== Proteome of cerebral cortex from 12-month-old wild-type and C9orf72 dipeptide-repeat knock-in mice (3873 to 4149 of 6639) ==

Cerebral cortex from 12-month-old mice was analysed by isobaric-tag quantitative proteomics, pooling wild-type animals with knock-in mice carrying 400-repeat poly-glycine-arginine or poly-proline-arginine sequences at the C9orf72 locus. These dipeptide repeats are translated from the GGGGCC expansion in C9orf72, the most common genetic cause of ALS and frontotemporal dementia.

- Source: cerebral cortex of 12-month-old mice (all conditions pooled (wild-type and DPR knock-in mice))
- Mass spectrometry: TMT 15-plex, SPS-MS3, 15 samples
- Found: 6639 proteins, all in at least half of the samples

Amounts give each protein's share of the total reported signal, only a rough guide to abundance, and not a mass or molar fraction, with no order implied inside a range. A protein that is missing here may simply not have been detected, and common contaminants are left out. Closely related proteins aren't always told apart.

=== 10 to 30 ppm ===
- Aass Alpha-aminoadipic semialdehyde synthase, mitochondrial [Q99K67]
- Abhd4 (Lyso)-N-acylphosphatidylethanolamine lipase [Q8VD66]
- Acot2 Acyl-coenzyme A thioesterase 2, mitochondrial [Q9QYR9]
- Acox3 Peroxisomal acyl-coenzyme A oxidase 3 [Q9EPL9]
- Acp2 Lysosomal acid phosphatase [P24638]
- Adarb1 Double-stranded RNA-specific editase 1 [Q91ZS8]
- Adgrb2 Adhesion G protein-coupled receptor B2 [Q8CGM1]
- Adi1 Acireductone dioxygenase [Q99JT9]
- Ajap1 Adherens junction-associated protein 1 [A2ALI5]
- Alpl Alkaline phosphatase, tissue-nonspecific isozyme [P09242]
- Anapc1 Anaphase-promoting complex subunit 1 [P53995]
- Anapc5 Anaphase-promoting complex subunit 5 [Q8BTZ4]
- Ankle2 Ankyrin repeat and LEM domain-containing protein 2 [Q6P1H6]
- Ankrd44 Serine/threonine-protein phosphatase 6 regulatory ankyrin repeat subunit B [B2RXR6]
- Ap3b1 AP-3 complex subunit beta-1 [Q9Z1T1]
- Apoh Beta-2-glycoprotein 1 [Q01339]
- Arhgap12 Rho GTPase-activating protein 12 [Q8C0D4]
- Arih2 E3 ubiquitin-protein ligase ARIH2 [Q9Z1K6]
- Atp11b Phospholipid-transporting ATPase IF [Q6DFW5]
- Atp8a2 Phospholipid-transporting ATPase IB [P98200]
- Aup1 Lipid droplet-regulating VLDL assembly factor AUP1 [P70295]
- B2m Beta-2-microglobulin [P01887]
- B3gat3 Galactosylgalactosylxylosylprotein 3-beta-glucuronosyltransferase 3 [P58158]
- Bag1 BAG family molecular chaperone regulator 1 [Q60739]
- Bag4 BAG family molecular chaperone regulator 4 [Q8CI61]
- Bcap29 B-cell receptor-associated protein 29 [Q61334]
- Bcas2 Pre-mRNA-splicing factor SPF27 [Q9D287]
- Bckdhb 2-oxoisovalerate dehydrogenase subunit beta, mitochondrial [Q6P3A8]
- Bcl11a BCL11 transcription factor A [Q9QYE3]
- Bicd2 Protein bicaudal D homolog 2 [Q921C5]
- Bloc1s1 Biogenesis of lysosome-related organelles complex 1 subunit 1 [O55102]
- Brd4 Bromodomain-containing protein 4 [Q9ESU6]
- Cab39l Calcium-binding protein 39-like [Q9DB16]
- Camk2n1 Calcium/calmodulin-dependent protein kinase II inhibitor 1 [Q6QWF9]
- Carmil1 F-actin-uncapping protein LRRC16A [Q6EDY6]
- Casq2 Calsequestrin-2 [O09161]
- Ccdc30 Coiled-coil domain-containing protein 30 [Q8BVF4]
- Cdk17 Cyclin-dependent kinase 17 [Q8K0D0]
- Chat Choline O-acetyltransferase [Q03059]
- Ciao1 Probable cytosolic iron-sulfur protein assembly protein CIAO1 [Q99KN2]
- Clcc1 Chloride channel CLIC-like protein 1 [Q99LI2]
- Clcn3 H(+)/Cl(-) exchange transporter 3 [P51791]
- Clip3 CAP-Gly domain-containing linker protein 3 [B9EHT4]
- Clns1a Methylosome subunit pICln [Q61189]
- Clstn3 Calsyntenin-3 [Q99JH7]
- Cnot9 CCR4-NOT transcription complex subunit 9 [Q9JKY0]
- Col6a1 Collagen alpha-1(VI) chain [Q04857]
- Commd4 COMM domain-containing protein 4 [Q9CQ02]
- Coq7 NADPH-dependent 3-demethoxyubiquinone 3-hydroxylase, mitochondrial [P97478]
- Cox14 Cytochrome c oxidase assembly protein COX14 [Q8BH51]
- Cp Ceruloplasmin [Q61147]
- Cpsf1 Cleavage and polyadenylation specificity factor subunit 1 [Q9EPU4]
- Cstb Cystatin-B [Q62426]
- Ctps2 CTP synthase 2 [P70303]
- Custos Protein CUSTOS [Q3UY34]
- Cwc15 Spliceosome-associated protein CWC15 homolog [Q9JHS9]
- Cxadr Coxsackievirus and adenovirus receptor homolog [P97792]
- Cyp51a1 Lanosterol 14-alpha demethylase [Q8K0C4]
- D17h6s53e Uncharacterized protein C6orf47 homolog [Q9Z1R4]
- Dact3 Dapper homolog 3 [Q0PHV7]
- Dcp1a mRNA-decapping enzyme 1A [Q91YD3]
- Dcun1d2 DCN1-like protein 2 [Q8BZJ7]
- Dennd11 DENN domain-containing protein 11 [Q3UHG7]
- Dglucy D-glutamate cyclase, mitochondrial [Q8BH86]
- Dkk3 Dickkopf-related protein 3 [Q9QUN9]
- Dnajc16 DnaJ homolog subfamily C member 16 [Q80TN4]
- Dnal1 Dynein axonemal light chain 1 [Q05A62]
- Dop1b Protein DOP1B [Q3UHQ6]
- Dpp7 Dipeptidyl peptidase 2 [Q9ET22]
- Dtd2 D-aminoacyl-tRNA deacylase 2 [Q8BHA3]
- Dus2 tRNA-dihydrouridine(20) synthase [NAD(P)+]-like [Q9D7B1]
- Ears2 Nondiscriminating glutamyl-tRNA synthetase EARS2, mitochondrial [Q9CXJ1]
- Eef1akmt2 EEF1A lysine methyltransferase 2 [Q9D853]
- Elapor2 Endosome/lysosome-associated apoptosis and autophagy regulator family member 2 [Q3UZV7]
- Elavl2 ELAV-like protein 2 [Q60899]
- Eml5 Echinoderm microtubule-associated protein-like 5 [Q8BQM8]
- Enpp2 Autotaxin [Q9R1E6]
- Ercc4 DNA repair endonuclease XPF [Q9QZD4]
- Erlin1 Erlin-1 [Q91X78]
- Extl2 Exostosin-like 2 [Q9ES89]
- F3 Tissue factor [P20352]
- Faim Fas apoptotic inhibitory molecule 1 [Q9WUD8]
- Fam120b Constitutive coactivator of peroxisome proliferator-activated receptor gamma [Q6RI63]
- Fgf1 Fibroblast growth factor 1 [P61148]
- Fgfr3 Fibroblast growth factor receptor 3 [Q61851]
- Fip1l1 Pre-mRNA 3'-end-processing factor FIP1 [Q9D824]
- Fntb Protein farnesyltransferase subunit beta [Q8K2I1]
- Frmpd4 FERM and PDZ domain-containing protein 4 [A2AFR3]
- Fyttd1 UAP56-interacting factor [Q91Z49]
- Gamt Guanidinoacetate N-methyltransferase [O35969]
- Garnl3 GTPase-activating Rap/Ran-GAP domain-like protein 3 [Q3V0G7]
- Gigyf1 GRB10-interacting GYF protein 1 [Q99MR1]
- Gigyf2 GRB10-interacting GYF protein 2 [Q6Y7W8]
- Glmn Glomulin [Q8BZM1]
- Gna12 Guanine nucleotide-binding protein subunit alpha-12 [P27600]
- Golm2 Protein GOLM2 [Q6P2L7]
- Gosr2 Golgi SNAP receptor complex member 2 [O35166]
- Gpc4 Glypican-4 [P51655]
- Gprasp1 G-protein coupled receptor-associated sorting protein 1 [Q5U4C1]
- Gpt2 Alanine aminotransferase 2 [Q8BGT5]
- Gramd4 GRAM domain-containing protein 4 [Q8CB44]
- Grip1 Glutamate receptor-interacting protein 1 [Q925T6]
- Gsg1l Germ cell-specific gene 1-like protein [D3Z7H4]
- Gtf2f2 General transcription factor IIF subunit 2 [Q8R0A0]
- Guf1 Translation factor Guf1, mitochondrial [Q8C3X4]
- H1-1 Histone H1.1 [P43275]
- Hapln3 Hyaluronan and proteoglycan link protein 3 [Q80WM5]
- Hars2 Histidine--tRNA ligase, mitochondrial [Q99KK9]
- Hax1 HCLS1-associated protein X-1 [O35387]
- Hddc2 5'-deoxynucleotidase HDDC2 [Q3SXD3]
- Hmgb2 High mobility group protein B2 [P30681]
- Hs1bp3 HCLS1-binding protein 3 [Q3TC93]
- Hspbp1 Hsp70-binding protein 1 [Q99P31]
- Htatip2 Protein HTATIP2 [Q9Z2G9]
- Iah1 Isoamyl acetate-hydrolyzing esterase 1 homolog [Q9DB29]
- Igsf9b Protein turtle homolog B [E9PZ19]
- Insr Insulin receptor [P15208]
- Irs2 Insulin receptor substrate 2 [P81122]
- Kcnb2 Potassium voltage-gated channel subfamily B member 2 [A6H8H5]
- Kdm1a Lysine-specific histone demethylase 1A [Q6ZQ88]
- Kndc1 Kinase non-catalytic C-lobe domain-containing protein 1 [Q0KK55]
- Larp6 La-related protein 6 [Q8BN59]
- Larp7 La-related protein 7 [Q05CL8]
- Ldah Lipid droplet-associated hydrolase [Q8BVA5]
- Lgmn Legumain [O89017]
- Lhfpl4 LHFPL tetraspan subfamily member 4 protein [Q5U4E0]
- Lhpp Phospholysine phosphohistidine inorganic pyrophosphate phosphatase [Q9D7I5]
- Limk1 LIM domain kinase 1 [P53668]
- Lrrtm2 Leucine-rich repeat transmembrane neuronal protein 2 [Q8BGA3]
- Lrrtm3 Leucine-rich repeat transmembrane neuronal protein 3 [Q8BZ81]
- Lyplal1 Lysophospholipase-like protein 1 [Q3UFF7]
- Lzts1 Leucine zipper putative tumor suppressor 1 [P60853]
- Map4k2 Mitogen-activated protein kinase kinase kinase kinase 2 [Q61161]
- Map4k5 Mitogen-activated protein kinase kinase kinase kinase 5 [Q8BPM2]
- Mapk9 Mitogen-activated protein kinase 9 [Q9WTU6]
- Mef2c Myocyte-specific enhancer factor 2C [Q8CFN5]
- Mindy1 Ubiquitin carboxyl-terminal hydrolase MINDY-1 [Q76LS9]
- Mmaa Methylmalonic aciduria type A homolog, mitochondrial [Q8C7H1]
- Mrpl16 Large ribosomal subunit protein uL16m [Q99N93]
- Mrpl19 Large ribosomal subunit protein bL19m [Q9D338]
- Mrpl2 Large ribosomal subunit protein uL2m [Q9D773]
- Mrpl3 Large ribosomal subunit protein uL3m [Q99N95]
- Mrpl41 Large ribosomal subunit protein mL41 [Q9CQN7]
- Mrpl43 Large ribosomal subunit protein mL43 [Q99N89]
- Mrpl49 Large ribosomal subunit protein mL49 [Q9CQ40]
- Mrpl58 Large ribosomal subunit protein mL62 [Q8R035]
- Mul1 Mitochondrial ubiquitin ligase activator of NFKB 1 [Q8VCM5]
- Naca Nascent polypeptide-associated complex subunit alpha, muscle-specific form [P70670]
- Nasp Nuclear autoantigenic sperm protein [Q99MD9]
- Neto1 Neuropilin and tolloid-like protein 1 [Q8R4I7]
- Ngly1 Peptide-N(4)-(N-acetyl-beta-glucosaminyl)asparagine amidase [Q9JI78]
- Nhlrc2 NHL repeat-containing protein 2 [Q8BZW8]
- Niban2 Protein Niban 2 [Q8R1F1]
- Nipa1 Magnesium transporter NIPA1 [Q8BHK1]
- Nol3 Nucleolar protein 3 [Q9D1X0]
- Npl N-acetylneuraminate lyase [Q9DCJ9]
- Nrbp1 Nuclear receptor-binding protein [Q99J45]
- Nt5e 5'-nucleotidase [Q61503]
- Ntng2 Netrin-G2 [Q8R4F1]
- Nubpl Iron-sulfur cluster transfer protein NUBPL [Q9CWD8]
- Nudt16l1 Tudor-interacting repair regulator protein [Q8VHN8]
- Odr4 Protein odr-4 homolog [Q4PJX1]
- Osbpl11 Oxysterol-binding protein-related protein 11 [Q8CI95]
- Osbpl9 Oxysterol-binding protein-related protein 9 [A2A8Z1]
- Osgep tRNA N6-adenosine threonylcarbamoyltransferase [Q8BWU5]
- P01864 Ig gamma-2A chain C region secreted form
- Pacs2 Phosphofurin acidic cluster sorting protein 2 [Q3V3Q7]
- Palmd Palmdelphin [Q9JHU2]
- Pcif1 mRNA (2'-O-methyladenosine-N(6)-)-methyltransferase [P59114]
- Pcna Proliferating cell nuclear antigen [P17918]
- Pcyt1b Choline-phosphate cytidylyltransferase B [Q811Q9]
- Phf5a PHD finger-like domain-containing protein 5A [P83870]
- Pik3ca Phosphatidylinositol 4,5-bisphosphate 3-kinase catalytic subunit alpha isoform [P42337]
- Pin4 Peptidyl-prolyl cis-trans isomerase NIMA-interacting 4 [Q9CWW6]
- Pja2 E3 ubiquitin-protein ligase Praja-2 [Q80U04]
- Pla2g15 Lysosomal phospholipase A and acyltransferase [Q8VEB4]
- Plekhb1 Pleckstrin homology domain-containing family B member 1 [Q9QYE9]
- Plin3 Perilipin-3 [Q9DBG5]
- Plppr3 Phospholipid phosphatase-related protein type 3 [Q7TPB0]
- Poglut1 Protein O-glucosyltransferase 1 [Q8BYB9]
- Polr2e DNA-directed RNA polymerases I, II, and III subunit RPABC1 [Q80UW8]
- Pomgnt2 Protein O-linked-mannose beta-1,4-N-acetylglucosaminyltransferase 2 [Q8BW41]
- Ppig Peptidyl-prolyl cis-trans isomerase G [A2AR02]
- Ppih Peptidyl-prolyl cis-trans isomerase H [Q9D868]
- Prickle1 Prickle-like protein 1 [Q3U5C7]
- Prp4k Serine/threonine-protein kinase PRP4 homolog [Q61136]
- Prpf38b Pre-mRNA-splicing factor 38B [Q80SY5]
- Prrc1 Protein PRRC1 [Q3UPH1]
- Prrt1 Proline-rich transmembrane protein 1 [O35449]
- Ptbp3 Polypyrimidine tract-binding protein 3 [Q8BHD7]
- Ptprk Receptor-type tyrosine-protein phosphatase kappa [P35822]
- Pym1 Partner of Y14 and mago [Q8CHP5]
- Q3TQI7 Splicing factor C9orf78 homolog
- Q9D9H8 Mitochondrial protein C2orf69 homolog
- Rab34 Ras-related protein Rab-34 [Q64008]
- Rabl3 Rab-like protein 3 [Q9D4V7]
- Rasgrp2 RAS guanyl-releasing protein 2 [Q9QUG9]
- Rcc1 Regulator of chromosome condensation [Q8VE37]
- Rdh12 Retinol dehydrogenase 12 [Q8BYK4]
- Rell2 RELT-like protein 2 [Q8BRJ3]
- Rfk Riboflavin kinase [Q8CFV9]
- Rmdn1 Regulator of microtubule dynamics protein 1 [Q9DCV4]
- Rnf114 E3 ubiquitin-protein ligase RNF114 [Q9ET26]
- Rnf157 E3 ubiquitin ligase Rnf157 [Q3TEL6]
- Rprd1a Regulation of nuclear pre-mRNA domain-containing protein 1A [Q8VDS4]
- Rprd1b Regulation of nuclear pre-mRNA domain-containing protein 1B [Q9CSU0]
- Rps27l Small ribosomal subunit protein eS27-like [Q6ZWY3]
- Rps28 Small ribosomal subunit protein eS28 [P62858]
- Rps6ka2 Ribosomal protein S6 kinase alpha-2 [Q9WUT3]
- Samhd1 Deoxynucleoside triphosphate triphosphohydrolase SAMHD1 [Q60710]
- Sbno1 Protein strawberry notch homolog 1 [Q689Z5]
- Scfd2 Sec1 family domain-containing protein 2 [Q8BTY8]
- Scly Selenocysteine lyase [Q9JLI6]
- Sco2 Protein SCO2 homolog, mitochondrial [Q8VCL2]
- Scyl1 N-terminal kinase-like protein [Q9EQC5]
- Sec14l1 SEC14-like protein 1 [A8Y5H7]
- Sec23b Protein transport protein Sec23B [Q9D662]
- Serpinb8 Serpin B8 [O08800]
- Sf3a2 Splicing factor 3A subunit 2 [Q62203]
- Shisa4 Protein shisa-4 [Q8CA71]
- Sipa1l3 Signal-induced proliferation-associated 1-like protein 3 [G3X9J0]
- Slc25a14 Brain mitochondrial carrier protein 1 [Q9Z2B2]
- Slc25a16 Solute carrier family 25 member 16 [Q8C0K5]
- Slc25a33 Solute carrier family 25 member 33 [Q3TZX3]
- Slc38a1 Sodium-coupled neutral amino acid symporter 1 [Q8K2P7]
- Slc7a5 Large neutral amino acids transporter small subunit 1 [Q9Z127]
- Smarce1 SWI/SNF-related matrix-associated actin-dependent regulator of chromatin subfamily E member 1 [O54941]
- Snapin SNARE-associated protein Snapin [Q9Z266]
- Snrpf Small nuclear ribonucleoprotein F [P62307]
- Sntb1 Beta-1-syntrophin [Q99L88]
- Spag7 Sperm-associated antigen 7 [Q7TNE3]
- Stom Stomatin [P54116]
- Stx17 Syntaxin-17 [Q9D0I4]
- Stx5 Syntaxin-5 [Q8K1E0]
- Susd2 Sushi domain-containing protein 2 [Q9DBX3]
- Sv2c Synaptic vesicle glycoprotein 2C [Q69ZS6]
- Swap70 Switch-associated protein 70 [Q6A028]
- Syt5 Synaptotagmin-5 [Q9R0N5]
- Szt2 KICSTOR complex protein SZT2 [A2A9C3]
- Tapt1 Transmembrane anterior posterior transformation protein 1 [Q4VBD2]
- Tbc1d10a TBC1 domain family member 10A [P58802]
- Thumpd3 tRNA (guanine(6)-N(2))-methyltransferase THUMP3 [P97770]
- Tk2 Thymidine kinase 2, mitochondrial [Q9R088]
- Tma7 Translation machinery-associated protein 7 [Q8K003]
- Tmem106b Transmembrane protein 106B [Q80X71]
- Tmem109 Voltage-gated monoatomic cation channel TMEM109 [Q3UBX0]
- Tmem121b Transmembrane protein 121B [Q99MX7]
- Tmem163 Transmembrane protein 163 [Q8C996]
- Tmem43 Transmembrane protein 43 [Q9DBS1]
- Tns2 Tensin-2 [Q8CGB6]
- Trappc5 Trafficking protein particle complex subunit 5 [Q9CQA1]
- Trhde Thyrotropin-releasing hormone-degrading ectoenzyme [Q8K093]
- Ttc3 E3 ubiquitin-protein ligase TTC3 [O88196]
- Tub Tubby protein [P50586]
- Uap1 UDP-N-acetylhexosamine pyrophosphorylase [Q91YN5]
- Ubap2 Ubiquitin-associated protein 2 [Q91VX2]
- Ube2h Ubiquitin-conjugating enzyme E2 H [P62257]
- Ublcp1 Ubiquitin-like domain-containing CTD phosphatase 1 [Q8BGR9]
- Ubp1 Upstream-binding protein 1 [Q811S7]
- Uqcc1 Ubiquinol-cytochrome c reductase complex assembly factor 1 [Q9CWU6]
- Usp13 Ubiquitin carboxyl-terminal hydrolase 13 [Q5BKP2]
- Usp39 Ubiquitin carboxyl-terminal hydrolase 39 [Q3TIX9]
- Vps26c Vacuolar protein sorting-associated protein 26C [O35075]
- Vps28 Vacuolar protein sorting-associated protein 28 homolog [Q9D1C8]
- Vps37b Vacuolar protein sorting-associated protein 37B [Q8R0J7]
- Vti1a Vesicle transport through interaction with t-SNAREs homolog 1A [O89116]
- Washc1 WASH complex subunit 1 [Q8VDD8]
- Wdr41 WD repeat-containing protein 41 [Q3UDP0]
- Wwc1 Protein KIBRA [Q5SXA9]
- Xrn1 5'-3' exoribonuclease 1 [P97789]
- Yipf5 Protein YIPF5 [Q9EQQ2]
- Yjefn3 YjeF N-terminal domain-containing protein 3 [F6W8I0]
- Zc3h4 Zinc finger CCCH domain-containing protein 4 [Q6ZPZ3]
- Zdhhc17 Palmitoyltransferase ZDHHC17 [Q80TN5]
- Zmynd11 Zinc finger MYND domain-containing protein 11 [Q8R5C8]
- Znf365 Protein ZNF365 [Q8BG89]
- Zyg11b Protein zyg-11 homolog B [Q3UFS0]